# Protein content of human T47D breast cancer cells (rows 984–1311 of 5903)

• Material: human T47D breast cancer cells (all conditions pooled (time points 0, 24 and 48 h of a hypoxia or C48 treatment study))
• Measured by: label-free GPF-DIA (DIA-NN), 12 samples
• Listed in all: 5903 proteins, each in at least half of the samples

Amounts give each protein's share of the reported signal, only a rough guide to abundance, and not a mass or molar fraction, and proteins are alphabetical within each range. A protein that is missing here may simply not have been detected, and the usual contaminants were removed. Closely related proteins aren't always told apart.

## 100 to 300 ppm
• ACACA, Acetyl-CoA carboxylase 1 [Q13085]
• ACAD9, Complex I assembly factor ACAD9, mitochondrial [Q9H845]
• ACBD3, Golgi resident protein GCP60 [Q9H3P7]
• ACOT13, Acyl-coenzyme A thioesterase 13 [Q9NPJ3]
• ACSL3, Fatty acid CoA ligase Acsl3 [O95573]
• AIFM1, Apoptosis-inducing factor 1, mitochondrial [O95831]
• AIMP2, Aminoacyl tRNA synthase complex-interacting multifunctional protein 2 [Q13155]
• AK1, Adenylate kinase isoenzyme 1 [P00568]
• AKR1A1, Aldo-keto reductase family 1 member A1 [P14550]
• ALDH4A1, Delta-1-pyrroline-5-carboxylate dehydrogenase, mitochondrial [P30038]
• ALDOC, Fructose-bisphosphate aldolase C [P09972]
• ANP32E, Acidic leucine-rich nuclear phosphoprotein 32 family member E [Q9BTT0]
• ANXA11, Annexin A11 [P50995]
• AP1B1, AP-1 complex subunit beta-1 [Q10567]
• AP1S1, AP-1 complex subunit sigma-1A [P61966]
• AP3B1, AP-3 complex subunit beta-1 [O00203]
• ARFGAP2, ADP-ribosylation factor GTPase-activating protein 2 [Q8N6H7]
• ARPC1A, Actin-related protein 2/3 complex subunit 1A [Q92747]
• ARPC2, Actin-related protein 2/3 complex subunit 2 [O15144]
• ARPC4, Actin-related protein 2/3 complex subunit 4 [P59998]
• ARPC5, Actin-related protein 2/3 complex subunit 5 [O15511]
• ATAD1, Outer mitochondrial transmembrane helix translocase [Q8NBU5]
• ATP6V1B2, V-type proton ATPase subunit B, brain isoform [P21281]
• ATP6V1G1, V-type proton ATPase subunit G 1 [O75348]
• ATXN10, Ataxin-10 [Q9UBB4]
• ATXN2L, Ataxin-2-like protein [Q8WWM7]
• BPNT1, 3'(2'),5'-bisphosphate nucleotidase 1 [O95861]
• BRI3BP, BRI3-binding protein [Q8WY22]
• BTF3, Transcription factor BTF3 [P20290]
• CAD, Multifunctional protein CAD [P27708]
• CAP2, Adenylyl cyclase-associated protein 2 [P40123]
• CAPN2, Calpain-2 catalytic subunit [P17655]
• CAPZA2, F-actin-capping protein subunit alpha-2 [P47755]
• CCDC47, PAT complex subunit CCDC47 [Q96A33]
• CDC5L, Cell division cycle 5-like protein [Q99459]
• CHD4, Chromodomain-helicase-DNA-binding protein 4 [Q14839]
• CIAO1, Probable cytosolic iron-sulfur protein assembly protein CIAO1 [O76071]
• CKAP4, Cytoskeleton-associated protein 4 [Q07065]
• CKAP5, Cytoskeleton-associated protein 5 [Q14008]
• CNN2, Calponin-2 [Q99439]
• CNPY2, Protein canopy homolog 2 [Q9Y2B0]
• COL12A1, Collagen alpha-1(XII) chain [Q99715]
• COMT, Catechol O-methyltransferase [P21964]
• COPS2, COP9 signalosome complex subunit 2 [P61201]
• COPS4, COP9 signalosome complex subunit 4 [Q9BT78]
• CPD, Carboxypeptidase D [O75976]
• CPSF7, Cleavage and polyadenylation specificity factor subunit 7 [Q8N684]
• CRK, Adapter molecule crk [P46108]
• CRYZ, Quinone oxidoreductase [Q08257]
• CSRP1, Cysteine and glycine-rich protein 1 [P21291]
• CSTF2T, Cleavage stimulation factor subunit 2 tau variant [Q9H0L4]
• CTBP2, C-terminal-binding protein 2 [P56545]
• CTPS2, CTP synthase 2 [Q9NRF8]
• CTSB, Cathepsin B [P07858]
• DAD1, Dolichyl-diphosphooligosaccharide--protein glycosyltransferase subunit DAD1 [P61803]
• DAP3, Small ribosomal subunit protein mS29 [P51398]
• DBN1, Drebrin [Q16643]
• DCAF7, DDB1- and CUL4-associated factor 7 [P61962]
• DDAH2, Putative hydrolase DDAH2 [O95865]
• DDRGK1, DDRGK domain-containing protein 1 [Q96HY6]
• DDX19A, ATP-dependent RNA helicase DDX19A [Q9NUU7]
• DDX46, Probable ATP-dependent RNA helicase DDX46 [Q7L014]
• DENR, Density-regulated protein [O43583]
• DERL1, Derlin-1 [Q9BUN8]
• DKC1, H/ACA ribonucleoprotein complex subunit DKC1 [O60832]
• DLG1, Disks large homolog 1 [Q12959]
• DNAJB1, DnaJ homolog subfamily B member 1 [P25685]
• DNAJC9, DnaJ homolog subfamily C member 9 [Q8WXX5]
• DNM1L, Dynamin-1-like protein [O00429]
• DNM2, Dynamin-2 [P50570]
• DPP3, Dipeptidyl peptidase 3 [Q9NY33]
• DRAP1, Dr1-associated corepressor [Q14919]
• DSP, Desmoplakin [P15924]
• DYNC1I2, Cytoplasmic dynein 1 intermediate chain 2 [Q13409]
• DYNC1LI1, Cytoplasmic dynein 1 light intermediate chain 1 [Q9Y6G9]
• DYNLL1, Dynein light chain 1, cytoplasmic [P63167]
• ECHS1, Enoyl-CoA hydratase, mitochondrial [P30084]
• EDC4, Enhancer of mRNA-decapping protein 4 [Q6P2E9]
• EI24, Etoposide-induced protein 2.4 homolog [O14681]
• EIF2B1, Translation initiation factor eIF2B subunit alpha [Q14232]
• EIF4E, Eukaryotic translation initiation factor 4E [P06730]
• EIF5B, Eukaryotic translation initiation factor 5B [O60841]
• ERLIN1, Erlin-1 [O75477]
• ESRP1, Epithelial splicing regulatory protein 1 [Q6NXG1]
• FAH, Fumarylacetoacetase [P16930]
• FAM120A, Constitutive coactivator of PPAR-gamma-like protein 1 [Q9NZB2]
• FAM98B, Protein FAM98B [Q52LJ0]
• FKBP1A, Peptidyl-prolyl cis-trans isomerase FKBP1A [P62942]
• FN3KRP, Ketosamine-3-kinase [Q9HA64]
• FTSJ3, pre-rRNA 2'-O-ribose RNA methyltransferase FTSJ3 [Q8IY81]
• GATD3, Glutamine amidotransferase-like class 1 domain-containing protein 3, mitochondrial [P0DPI2]
• GBF1, Golgi-specific brefeldin A-resistance guanine nucleotide exchange factor 1 [Q92538]
• GDI1, Rab GDP dissociation inhibitor alpha [P31150]
• GET4, Golgi to ER traffic protein 4 homolog [Q7L5D6]
• GFPT1, Glutamine--fructose-6-phosphate aminotransferase [isomerizing] 1 [Q06210]
• GGH, Gamma-glutamyl hydrolase [Q92820]
• GHITM, Growth hormone-inducible transmembrane protein [Q9H3K2]
• GNAS, Guanine nucleotide-binding protein G(s) subunit alpha isoforms XLas [Q5JWF2]
• GNPDA1, Glucosamine-6-phosphate deaminase 1 [P46926]
• GPD2, Glycerol-3-phosphate dehydrogenase, mitochondrial [P43304]
• GRB2, Growth factor receptor-bound protein 2 [P62993]
• GRSF1, G-rich sequence factor 1 [Q12849]
• GSTK1, Glutathione S-transferase kappa 1 [Q9Y2Q3]
• HARS2, Histidine--tRNA ligase, mitochondrial [P49590]
• HAT1, Histone acetyltransferase type B catalytic subunit [O14929]
• HDAC2, Histone deacetylase 2 [Q92769]
• HID1, Protein HID1 [Q8IV36]
• HINT1, Adenosine 5'-monophosphoramidase HINT1 [P49773]
• HMGCS1, Hydroxymethylglutaryl-CoA synthase, cytoplasmic [Q01581]
• HMGN1, Non-histone chromosomal protein HMG-14 [P05114]
• HMGN4, High mobility group nucleosome-binding domain-containing protein 4 [O00479]
• HPRT1, Hypoxanthine-guanine phosphoribosyltransferase [P00492]
• HSDL2, Hydroxysteroid dehydrogenase-like protein 2 [Q6YN16]
• HSPBP1, Hsp70-binding protein 1 [Q9NZL4]
• IARS2, Isoleucine--tRNA ligase, mitochondrial [Q9NSE4]
• IDH1, Isocitrate dehydrogenase [NADP] cytoplasmic [O75874]
• IDH3A, Isocitrate dehydrogenase [NAD] subunit alpha, mitochondrial [P50213]
• IPO4, Importin-4 [Q8TEX9]
• IPO5, Importin-5 [O00410]
• IPO9, Importin-9 [Q96P70]
• ISOC1, Isochorismatase domain-containing protein 1 [Q96CN7]
• ITPA, Inosine triphosphate pyrophosphatase [Q9BY32]
• KIFBP, KIF-binding protein [Q96EK5]
• KPNA4, Importin subunit alpha-3 [O00629]
• LAP3, Cytosol aminopeptidase [P28838]
• LARP1, La-related protein 1 [Q6PKG0]
• LETM1, Mitochondrial proton/calcium exchanger protein [O95202]
• LIMA1, LIM domain and actin-binding protein 1 [Q9UHB6]
• LRRC47, Leucine-rich repeat-containing protein 47 [Q8N1G4]
• LSM4, U6 snRNA-associated Sm-like protein LSm4 [Q9Y4Z0]
• LSS, Lanosterol synthase [P48449]
• LUC7L3, Luc7-like protein 3 [O95232]
• LYAR, Cell growth-regulating nucleolar protein [Q9NX58]
• LYPLA1, Acyl-protein thioesterase 1 [O75608]
• MAPK1, Mitogen-activated protein kinase 1 [P28482]
• MAT2A, S-adenosylmethionine synthase isoform type-2 [P31153]
• MAT2B, Methionine adenosyltransferase 2 subunit beta [Q9NZL9]
• MBOAT7, Membrane-bound acylglycerophosphatidylinositol O-acyltransferase MBOAT7 [Q96N66]
• MCCC2, Methylcrotonoyl-CoA carboxylase beta chain, mitochondrial [Q9HCC0]
• MGST3, Glutathione S-transferase 3, mitochondrial [O14880]
• MLEC, Malectin [Q14165]
• MMS19, MMS19 nucleotide excision repair protein homolog [Q96T76]
• MOB1B/MOB1A, MOB kinase activator 1B [Q7L9L4]
• MRPL15, Large ribosomal subunit protein uL15m [Q9P015]
• MRPL37, Large ribosomal subunit protein mL37 [Q9BZE1]
• MRPS16, Small ribosomal subunit protein bS16m [Q9Y3D3]
• MRPS17, Small ribosomal subunit protein uS17m [Q9Y2R5]
• MRPS26, Small ribosomal subunit protein mS26 [Q9BYN8]
• MRPS27, Small ribosomal subunit protein mS27 [Q92552]
• MT-ND4, NADH-ubiquinone oxidoreductase chain 4 [P03905]
• MTAP, S-methyl-5'-thioadenosine phosphorylase [Q13126]
• MTPN, Myotrophin [P58546]
• MYEF2, Myelin expression factor 2 [Q9P2K5]
• MYG1, MYG1 exonuclease [Q9HB07]
• MYOF, Myoferlin [Q9NZM1]
• NAA50, N-alpha-acetyltransferase 50 [Q9GZZ1]
• NAMPT, Nicotinamide phosphoribosyltransferase [P43490]
• NCAM2, Neural cell adhesion molecule 2 [O15394]
• NDRG3, Protein NDRG3 [Q9UGV2]
• NDUFAF2, NADH dehydrogenase [ubiquinone] 1 alpha subcomplex assembly factor 2 [Q8N183]
• NDUFB5, NADH dehydrogenase [ubiquinone] 1 beta subcomplex subunit 5, mitochondrial [O43674]
• NDUFS2, NADH dehydrogenase [ubiquinone] iron-sulfur protein 2, mitochondrial [O75306]
• NDUFS3, NADH dehydrogenase [ubiquinone] iron-sulfur protein 3, mitochondrial [O75489]
• NFIB, Nuclear factor 1 B-type [O00712]
• NLRP2, NACHT, LRR and PYD domains-containing protein 2 [Q9NX02]
• NOLC1, Nucleolar and coiled-body phosphoprotein 1 [Q14978]
• NOP56, Nucleolar protein 56 [O00567]
• NTMT1, N-terminal Xaa-Pro-Lys N-methyltransferase 1 [Q9BV86]
• NUBP2, Cytosolic Fe-S cluster assembly factor NUBP2 [Q9Y5Y2]
• NUCB1, Nucleobindin-1 [Q02818]
• NUP210, Nuclear pore membrane glycoprotein 210 [Q8TEM1]
• NUP214, Nuclear pore complex protein Nup214 [P35658]
• OAT, Ornithine aminotransferase, mitochondrial [P04181]
• OCIAD1, OCIA domain-containing protein 1 [Q9NX40]
• OGDH, 2-oxoglutarate dehydrogenase complex component E1 [Q02218]
• OPA1, Dynamin-like GTPase OPA1, mitochondrial [O60313]
• OSBP, Oxysterol-binding protein 1 [P22059]
• OSTF1, Osteoclast-stimulating factor 1 [Q92882]
• OXSR1, Serine/threonine-protein kinase OSR1 [O95747]
• PAAF1, Proteasomal ATPase-associated factor 1 [Q9BRP4]
• PABPN1, Polyadenylate-binding protein 2 [Q86U42]
• PACSIN3, Protein kinase C and casein kinase substrate in neurons protein 3 [Q9UKS6]
• PAFAH1B1, Platelet-activating factor acetylhydrolase IB subunit beta [P43034]
• PAIP1, Polyadenylate-binding protein-interacting protein 1 [Q9H074]
• PCYT1A, Choline-phosphate cytidylyltransferase A [P49585]
• PDLIM1, PDZ and LIM domain protein 1 [O00151]
• PEX11B, Peroxisomal membrane protein 11B [O96011]
• PFDN6, Prefoldin subunit 6 [O15212]
• PFN2, Profilin-2 [P35080]
• PGM2, Phosphopentomutase [Q96G03]
• PGRMC1, Membrane-associated progesterone receptor component 1 [O00264]
• PICALM, Phosphatidylinositol-binding clathrin assembly protein [Q13492]
• PLS1, Plastin-1 [Q14651]
• PMPCA, Mitochondrial-processing peptidase subunit alpha [Q10713]
• POLDIP2, Polymerase delta-interacting protein 2 [Q9Y2S7]
• PPIL1, Peptidyl-prolyl cis-trans isomerase-like 1 [Q9Y3C6]
• PPP1CB, Serine/threonine-protein phosphatase PP1-beta catalytic subunit [P62140]
• PPP1R7, Protein phosphatase 1 regulatory subunit 7 [Q15435]
• PREB, Guanine nucleotide-exchange factor SEC12 [Q9HCU5]
• PRMT1, Protein arginine N-methyltransferase 1 [Q99873]
• PRPF4, U4/U6 small nuclear ribonucleoprotein Prp4 [O43172]
• PRPF6, Pre-mRNA-processing factor 6 [O94906]
• PRPF8, Pre-mRNA-processing-splicing factor 8 [Q6P2Q9]
• PRPSAP2, Phosphoribosyl pyrophosphate synthase-associated protein 2 [O60256]
• PRRC2C, Protein PRRC2C [Q9Y520]
• PRXL2A, Peroxiredoxin-like 2A [Q9BRX8]
• PSMD14, 26S proteasome non-ATPase regulatory subunit 14 [O00487]
• PSPC1, Paraspeckle component 1 [Q8WXF1]
• PTGR1, Prostaglandin reductase 1 [Q14914]
• PYCR2, Pyrroline-5-carboxylate reductase 2 [Q96C36]
• RAB21, Ras-related protein Rab-21 [Q9UL25]
• RAB5A, Ras-related protein Rab-5A [P20339]
• RANGAP1, Ran GTPase-activating protein 1 [P46060]
• RBM25, RNA-binding protein 25 [P49756]
• RBM4, RNA-binding protein 4 [Q9BWF3]
• RCN2, Reticulocalbin-2 [Q14257]
• RDH11, Retinol dehydrogenase 11 [Q8TC12]
• RER1, Protein RER1 [O15258]
• RETREG3, Reticulophagy regulator 3 [Q86VR2]
• RFC2, Replication factor C subunit 2 [P35250]
• RMDN1, Regulator of microtubule dynamics protein 1 [Q96DB5]
• RNH1, Ribonuclease inhibitor [P13489]
• RNPS1, RNA-binding protein with serine-rich domain 1 [Q15287]
• RO60, RNA-binding protein RO60 [P10155]
• RPA1, Replication protein A 70 kDa DNA-binding subunit [P27694]
• RPL37A, Large ribosomal subunit protein eL43 [P61513]
• RPRD1B, Regulation of nuclear pre-mRNA domain-containing protein 1B [Q9NQG5]
• RRM2, Ribonucleoside-diphosphate reductase subunit M2 [P31350]
• RRP12, RRP12-like protein [Q5JTH9]
• RTN3, Reticulon-3 [O95197]
• S100A10, Protein S100-A10 [P60903]
• S100A16, Protein S100-A16 [Q96FQ6]
• SACM1L, Phosphatidylinositol-3-phosphatase SAC1 [Q9NTJ5]
• SAE1, SUMO-activating enzyme subunit 1 [Q9UBE0]
• SAFB, Scaffold attachment factor B1 [Q15424]
• SAMM50, Sorting and assembly machinery component 50 homolog [Q9Y512]
• SART3, Spliceosome associated factor 3, U4/U6 recycling protein [Q15020]
• SCFD1, Sec1 family domain-containing protein 1 [Q8WVM8]
• SCO1, Protein SCO1 homolog, mitochondrial [O75880]
• SDHB, Succinate dehydrogenase [ubiquinone] iron-sulfur subunit, mitochondrial [P21912]
• SEC11A, Signal peptidase complex catalytic subunit SEC11A [P67812]
• SEC16A, Protein transport protein Sec16A [O15027]
• SEC23B, Protein transport protein Sec23B [Q15437]
• SEC31A, Protein transport protein Sec31A [O94979]
• SEPTIN8, Septin-8 [Q92599]
• SERPINA6, Corticosteroid-binding globulin [P08185]
• SF3A2, Splicing factor 3A subunit 2 [Q15428]
• SHMT1, Serine hydroxymethyltransferase, cytosolic [P34896]
• SLC25A10, Mitochondrial dicarboxylate carrier [Q9UBX3]
• SLC25A13, Electrogenic aspartate/glutamate antiporter SLC25A13, mitochondrial [Q9UJS0]
• SLC25A4, ADP/ATP translocase 1 [P12235]
• SLC35B2, Adenosine 3'-phospho 5'-phosphosulfate transporter 1 [Q8TB61]
• SMARCA5, SWI/SNF-related matrix-associated actin-dependent regulator of chromatin subfamily A member 5 [O60264]
• SMC2, Structural maintenance of chromosomes protein 2 [O95347]
• SNRNP200, U5 small nuclear ribonucleoprotein 200 kDa helicase [O75643]
• SNRPA, U1 small nuclear ribonucleoprotein A [P09012]
• SNRPC, U1 small nuclear ribonucleoprotein C [P09234]
• SNRPF, Small nuclear ribonucleoprotein F [P62306]
• SNX2, Sorting nexin-2 [O60749]
• SORD, Sorbitol dehydrogenase [Q00796]
• SPCS3, Signal peptidase complex subunit 3 [P61009]
• SQOR, Sulfide:quinone oxidoreductase, mitochondrial [Q9Y6N5]
• SRRT, Serrate RNA effector molecule homolog [Q9BXP5]
• SSH3, Protein phosphatase Slingshot homolog 3 [Q8TE77]
• SSR3, Translocon-associated protein subunit gamma [Q9UNL2]
• STARD10, START domain-containing protein 10 [Q9Y365]
• STAT1, Signal transducer and activator of transcription 1-alpha/beta [P42224]
• SUCLG2, Succinate--CoA ligase [GDP-forming] subunit beta, mitochondrial [Q96I99]
• SUMO1, Small ubiquitin-related modifier 1 [P63165]
• SURF1, Surfeit locus protein 1 [Q15526]
• TARDBP, TAR DNA-binding protein 43 [Q13148]
• TBRG4, FAST kinase domain-containing protein 4 [Q969Z0]
• TCEA1, Transcription elongation factor A protein 1 [P23193]
• TCOF1, Treacle protein [Q13428]
• THEM6, Protein THEM6 [Q8WUY1]
• THOC3, THO complex subunit 3 [Q96J01]
• TIMM23, Mitochondrial import inner membrane translocase subunit Tim23 [O14925]
• TIPRL, TIP41-like protein [O75663]
• TLN1, Talin-1 [Q9Y490]
• TM7SF2, Delta(14)-sterol reductase TM7SF2 [O76062]
• TM9SF2, Transmembrane 9 superfamily member 2 [Q99805]
• TM9SF4, Transmembrane 9 superfamily member 4 [Q92544]
• TMCO1, Calcium load-activated calcium channel [Q9UM00]
• TMED3, Transmembrane emp24 domain-containing protein 3 [Q9Y3Q3]
• TMED5, Transmembrane emp24 domain-containing protein 5 [Q9Y3A6]
• TMED7, Transmembrane emp24 domain-containing protein 7 [Q9Y3B3]
• TMEM245, Transmembrane protein 245 [Q9H330]
• TMEM33, Transmembrane protein 33 [P57088]
• TNPO2, Transportin-2 [O14787]
• TOMM22, Mitochondrial import receptor subunit TOM22 homolog [Q9NS69]
• TOR1AIP1, Torsin-1A-interacting protein 1 [Q5JTV8]
• TPD52, Tumor protein D52 [P55327]
• TPP1, Tripeptidyl-peptidase 1 [O14773]
• TPR, Nucleoprotein TPR [P12270]
• TRAPPC3, Trafficking protein particle complex subunit 3 [O43617]
• TRAPPC4, Trafficking protein particle complex subunit 4 [Q9Y296]
• TRIR, Telomerase RNA component interacting RNase [Q9BQ61]
• TRMT10C, tRNA methyltransferase 10 homolog C [Q7L0Y3]
• TRPC5, Short transient receptor potential channel 5 [Q9UL62]
• TSPAN31, Tetraspanin-31 [Q12999]
• TSPO, Translocator protein [P30536]
• TTC1, Tetratricopeptide repeat protein 1 [Q99614]
• TWF1, Twinfilin-1 [Q12792]
• UBA2, SUMO-activating enzyme subunit 2 [Q9UBT2]
• UBE2E2, Ubiquitin-conjugating enzyme E2 E2 [Q96LR5]
• UBE2K, Ubiquitin-conjugating enzyme E2 K [P61086]
• UBE2Z, Ubiquitin-conjugating enzyme E2 Z [Q9H832]
• UBTF, Nucleolar transcription factor 1 [P17480]
• UFD1, Ubiquitin recognition factor in ER-associated degradation protein 1 [Q92890]
• UFL1, E3 UFM1-protein ligase 1 [O94874]
• UGGT1, UDP-glucose:glycoprotein glucosyltransferase 1 [Q9NYU2]
• UPF1, Regulator of nonsense transcripts 1 [Q92900]
• URM1, Ubiquitin-related modifier 1 [Q9BTM9]
• USO1, General vesicular transport factor p115 [O60763]
• USP10, Ubiquitin carboxyl-terminal hydrolase 10 [Q14694]
• VAPB, Vesicle-associated membrane protein-associated protein B/C [O95292]
• VPS26B, Vacuolar protein sorting-associated protein 26B [Q4G0F5]
• VPS4A, Vacuolar protein sorting-associated protein 4A [Q9UN37]
• WDR77, Methylosome protein WDR77 [Q9BQA1]
• WDR81, WD repeat-containing protein 81 [Q562E7]
• XRN2, 5'-3' exoribonuclease 2 [Q9H0D6]
• YAP1, Transcriptional coactivator YAP1 [P46937]
• YKT6, Synaptobrevin homolog YKT6 [O15498]
• YTHDF3, YTH domain-containing family protein 3 [Q7Z739]
• ZC3H15, Zinc finger CCCH domain-containing protein 15 [Q8WU90]
• ZCCHC4, rRNA N(6)-adenosine-methyltransferase ZCCHC4 [Q9H5U6]
• ZMPSTE24, CAAX prenyl protease 1 homolog [O75844]
• ZRANB2, Zinc finger Ran-binding domain-containing protein 2 [O95218]